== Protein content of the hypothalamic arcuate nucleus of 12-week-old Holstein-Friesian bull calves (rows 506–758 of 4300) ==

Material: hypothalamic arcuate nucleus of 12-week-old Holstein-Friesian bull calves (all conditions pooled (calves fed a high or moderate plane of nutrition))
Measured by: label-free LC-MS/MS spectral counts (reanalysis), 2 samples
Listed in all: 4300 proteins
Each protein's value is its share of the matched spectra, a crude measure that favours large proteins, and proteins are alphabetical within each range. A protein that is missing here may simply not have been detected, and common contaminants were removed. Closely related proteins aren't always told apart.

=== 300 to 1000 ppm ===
ABAT, 4-aminobutyrate aminotransferase, mitochondrial
ABHD11, sn-1-specific diacylglycerol lipase ABHD11
ABR, Active breakpoint cluster region-related protein
ACADM, Medium-chain specific acyl-CoA dehydrogenase, mitochondrial
ACOT7, palmitoyl-CoA hydrolase
ACSL1, Long-chain-fatty-acid--CoA ligase
ACTR1A, Beta-centractin
ACTR2, Actin-related protein 2
ADD2, ADD2 protein
AHCYL1, Adenosylhomocysteinase
AHSA1, Activator of 90 kDa heat shock protein ATPase homolog 1
AHSG, Alpha-2-HS-glycoprotein
AK1, Adenylate kinase isoenzyme 1
ALCAM, CD166 antigen
ANXA3, Annexin A3
ANXA4, Annexin A4
AOX1, Aldehyde oxidase 1
AP-B, Aminopeptidase B
ARCN1, Coatomer subunit delta
ARFGEF3, ARFGEF family member 3
ARPC1A, Actin-related protein 2/3 complex subunit 1A
ARPC2, Actin-related protein 2/3 complex subunit 2
ASS1, Argininosuccinate synthase
ATP2B1, Calcium-transporting ATPase
ATP5F1C, ATP synthase F(1) complex subunit gamma, mitochondrial
ATP5PD, ATP synthase peripheral stalk subunit d, mitochondrial
ATP6V1C1, V-type proton ATPase subunit C 1
ATP6V1H, V-type proton ATPase subunit H
BAIAP3, BAI1 associated protein 3
BGN, Biglycan
BPNT1, 3'(2'),5'-bisphosphate nucleotidase 1
C4, Complement C4
CADM3, Cell adhesion molecule 3
CALU, Calumenin
CAMK2B, Calcium/calmodulin-dependent protein kinase type II subunit beta
CAPN1, Calpain-1 catalytic subunit
CAPN2, Calpain-2 catalytic subunit
CASK, Peripheral plasma membrane protein CASK
CAT, Catalase
CCAR2, Cell cycle and apoptosis regulator 2
CD109, CD109 antigen
CDC42BPB, Serine/threonine-protein kinase MRCK beta
CDH2, Cadherin-2
CEP170, Centrosomal protein of 170 kDa
CHD4, Chromodomain-helicase-DNA-binding protein 4
CKMT1, Creatine kinase U-type, mitochondrial
CLIC4, Chloride intracellular channel protein 4
CLIP2, CAP-Gly domain containing linker protein 2
CLTB, Clathrin light chain B
COL12, Type XII collagen NC1 domain long type splicing isoform
COL18A1, Collagen type XVIII alpha 1 chain
COL1A2, Collagen alpha-2(I) chain
COPG1, Coatomer subunit gamma-1
COPS3, COP9 signalosome complex subunit 3
CRAT, Carnitine O-acetyltransferase
CRYAB, Alpha-crystallin B chain
CRYZ, Zeta-crystallin
CS, Citrate synthase, mitochondrial
CSDE1, Cold shock domain-containing protein E1
CUL3, Cullin-3
CUL4B, Cullin-4B
DBNL, Drebrin-like protein
DCLK1, non-specific serine/threonine protein kinase
DCN, Decorin
DCTN2, Dynactin subunit 2
DLAT, Dihydrolipoyllysine-residue acetyltransferase component of pyruvate dehydrogenase complex
DLG1, Disks large homolog 1
DLST, Dihydrolipoyllysine-residue succinyltransferase component of 2-oxoglutarate dehydrogenase complex, mitochondrial
DNM2, Dynamin-2
DPP10, Dipeptidyl-peptidase 10
DPYSL4, Dihydropyrimidinase-related protein 4
DYNC1LI1, Dynein light intermediate chain
DYNLL2, Dynein light chain 2, cytoplasmic
ECPAS, Proteasome adapter and scaffold protein ECM29
EEF1A1, Elongation factor 1-alpha 1
eef1d, Elongation factor 1-delta
EEF1G, Elongation factor 1-gamma
EFTUD2, 116 kDa U5 small nuclear ribonucleoprotein component
EHD1, EH domain-containing protein 1
EIF3B, Eukaryotic translation initiation factor 3 subunit B
EIF3L, Eukaryotic translation initiation factor 3 subunit L
ELP1, Elongator complex protein 1
EPM2AIP1, EPM2A interacting protein 1
EPS15, Epidermal growth factor receptor pathway substrate 15
ERLIN2, Erlin-2
ERP29, Endoplasmic reticulum resident protein 29
ETFB, Electron transfer flavoprotein subunit beta
EXOC4, Exocyst complex component Sec8
FARP1, FERM, ARHGEF and pleckstrin domain-containing protein 1
FH, Fumarate hydratase, mitochondrial
FLOT2, Flotillin-2
FOLH1, glutamate carboxypeptidase II
FUBP1, Far upstream element binding protein 1
GLO1, Lactoylglutathione lyase
GLOD4, Glyoxalase domain-containing protein 4
GLS, glutaminase
GNAS, Guanine nucleotide-binding protein G(s) subunit alpha isoforms short
GPHN, Gephyrin
HDLBP, Vigilin
HMGB1, High mobility group protein B1
HSPG2, Basement membrane-specific heparan sulfate proteoglycan core protein
IARS2, Isoleucine--tRNA ligase, mitochondrial
IDH3G, Isocitrate dehydrogenase [NAD] subunit gamma, mitochondrial
IGSF1, Immunoglobulin superfamily member 1
ILK, Scaffold protein ILK
ITGAV, Integrin alpha-V
ITIH4, Inter-alpha-trypsin inhibitor heavy chain H4
ITSN1, Intersectin-1
KNG1, Kininogen-1
LANCL2, LanC-like protein 2
LASP1, LIM and SH3 domain protein 1
LMAN1, Lectin, mannose binding 1
LOC783879, Glutathione S-transferase
LONP1, Lon protease homolog, mitochondrial
MCCC1, Methylcrotonoyl-CoA carboxylase subunit alpha, mitochondrial
MCCC2, Methylcrotonoyl-CoA carboxylase beta chain, mitochondrial
ME1, Malic enzyme
ME2, Malic enzyme
MECP2, Methyl-CpG-binding protein 2
MLEC, Malectin
MT-CO2, Cytochrome c oxidase subunit 2
MVP, Major vault protein
MYLK, Myosin light chain kinase, smooth muscle
MYOF, Myoferlin
NAP1L4, Nucleosome assembly protein 1-like 4
NAPB, Beta-soluble NSF attachment protein
NAPG, Gamma-soluble NSF attachment protein
NCAM2, Neural cell adhesion molecule 2
NCDN, Neurochondrin
NDUFS2, NADH dehydrogenase [ubiquinone] iron-sulfur protein 2, mitochondrial
NDUFV1, NADH dehydrogenase [ubiquinone] flavoprotein 1, mitochondrial
NDUFV2, NADH dehydrogenase [ubiquinone] flavoprotein 2, mitochondrial
NHERF1, Na(+)/H(+) exchange regulatory cofactor NHE-RF1
NME1, Nucleoside diphosphate kinase
NPTN, Neuroplastin
NUDC, Nuclear migration protein nudC
NUP93, Nuclear pore complex protein Nup93
OGN, Mimecan
OGT, UDP-N-acetylglucosamine--peptide N-acetylglucosaminyltransferase 110 kDa subunit
OPTN, Optineurin
OTUB1, Ubiquitin thioesterase
PA2G4, Proliferation-associated protein 2G4
PACSIN1, Protein kinase C and casein kinase substrate in neurons protein 1
PACSIN2, Protein kinase C and casein kinase substrate in neurons 2
PAFAH1B1, Platelet-activating factor acetylhydrolase IB subunit beta
PAM, Peptidyl-glycine alpha-amidating monooxygenase
PCBP1, Poly(rC)-binding protein 1
PDCD4, Programmed cell death protein 4
PDXK, Pyridoxal kinase
PENK, Proenkephalin-A
PGM2L1, PGM2L1 protein
PGRMC1, Membrane-associated progesterone receptor component 1
PHB1, Prohibitin 1
PHB2, Prohibitin-2
PHYHIPL, Phytanoyl-CoA hydroxylase interacting protein-like
PLAA, Phospholipase A-2-activating protein
PLXNA4, Plexin-A4
PNP, Purine nucleoside phosphorylase
POR, NADPH--cytochrome P450 reductase
PPA1, Inorganic pyrophosphatase
PPFIA3, PTPRF interacting protein alpha 3
PPL, Periplakin
PPP1R7, Protein phosphatase 1 regulatory subunit 7
PPP2CB, Serine/threonine-protein phosphatase 2A catalytic subunit beta isoform
PPP3CA, Protein phosphatase 3 catalytic subunit alpha
PPP5C, Serine/threonine-protein phosphatase
PRDX3, Thioredoxin-dependent peroxide reductase, mitochondrial
PSIP1, PC4 and SFRS1-interacting protein
PSMA1, Proteasome subunit alpha type-1
PSMA6, Proteasome subunit alpha type-6
PSMA7, Proteasome subunit alpha type-7
PSMC1, 26S proteasome regulatory subunit 4
PSMC3, 26S proteasome regulatory subunit 6A
PSMC6, 26S proteasome regulatory subunit 10B
PSMD13, 26S proteasome non-ATPase regulatory subunit 13
PTBP1, Polypyrimidine tract-binding protein 1
PTGR1, Prostaglandin reductase 1
PTPN23, Tyrosine-protein phosphatase non-receptor type 23
PTPRS, protein-tyrosine-phosphatase
Q5J801, Endopin 2B
QARS1, Glutamine--tRNA ligase
QDPR, Dihydropteridine reductase
RAB11B, Ras-related protein Rab-11B
RAB2A, RAB2A, member RAS onco family
RAB3GAP1, Rab3 GTPase-activating protein catalytic subunit
RAB5A, Ras-related protein Rab-5A
RAB6A, RAB6A, member RAS onco family
RAB7A, Ras-related protein Rab-7a
RACK1, Small ribosomal subunit protein RACK1
RARS1, Arginine--tRNA ligase, cytoplasmic
RBP1, Retinol-binding protein 1
RCN1, Reticulocalbin-1
RDX, Radixin
RNH1, Ribonuclease inhibitor
RPL5, Large ribosomal subunit protein uL18
RPS3A, Small ribosomal subunit protein eS1
RPS4, Small ribosomal subunit protein eS4
RPS6KA2, Ribosomal protein S6 kinase
RPSA, Small ribosomal subunit protein uS2
RUVBL2, RuvB-like 2
S100B, Protein S100-B
SAMM50, Sorting and assembly machinery component 50 homolog
SEC31A, Protein transport protein Sec31A
SEPT4, Septin 4
SEPTIN2, Septin-2
SEPTIN3, Neuronal-specific septin-3
SEPTIN7, Septin-7
SF3B1, Splicing factor 3B subunit 1
SF3B3, Splicing factor 3B subunit 3
SH3GL2, SH3 domain containing GRB2 like 2, endophilin A1
SH3GLB2, Endophilin-B2
SHTN1, Shootin-1
SLC25A11, Mitochondrial 2-oxoglutarate/malate carrier protein
SLC25A4, ADP/ATP translocase 1
SLK, non-specific serine/threonine protein kinase
SMARCC2, SWI/SNF related, matrix associated, actin dependent regulator of chromatin subfamily c member 2
SNAP91, Clathrin coat assembly protein AP180
SNTB1, Syntrophin beta 1
SNX5, Sorting nexin-5
SORBS2, Sorbin and SH3 domain containing 2
SRCIN1, SRC kinase signaling inhibitor 1
SRSF9, Serine/arginine-rich splicing factor 9
SUCLG1, Succinate--CoA ligase [ADP/GDP-forming] subunit alpha, mitochondrial
SUCLG2, Succinate--CoA ligase [GDP-forming] subunit beta, mitochondrial
SV2A, Synaptic vesicle glycoprotein 2A
SYN2, Synapsin-2
TAGLN3, Transgelin-3
TJP2, Tight junction protein 2
TMPO, Thymopoietin
TMSB4, Thymosin beta-4
TNPO1, Transportin-1
TOP2B, DNA topoisomerase 2
TOR1AIP1, Torsin-1A-interacting protein 1
TPM2, Tropomyosin beta chain
TRAP1, Heat shock protein 75 kDa, mitochondrial
TRIM28, Transcription intermediary factor 1-beta
TTLL12, Tubulin tyrosine ligase like 12
TUBB4A, Tubulin beta-4A chain
TWF1, Twinfilin-1
UGP2, UTP--glucose-1-phosphate uridylyltransferase
UPF1, Regulator of nonsense transcripts 1
USP47, Ubiquitin carboxyl-terminal hydrolase 47
USP7, Ubiquitin carboxyl-terminal hydrolase 7
VAMP2, Vesicle-associated membrane protein 2
VDAC5P, Non-selective voltage-gated ion channel VDAC3
VPS35, Vacuolar protein sorting-associated protein 35
WARS1, Tryptophan--tRNA ligase, cytoplasmic
WDR44, WD repeat-containing protein 44
WDR7, WD repeat-containing protein 7
XPNPEP1, Xaa-Pro aminopeptidase 1
XPO7, Exportin 7
YWHAG, 14-3-3 protein gamma
ZNF638, Zinc finger protein 638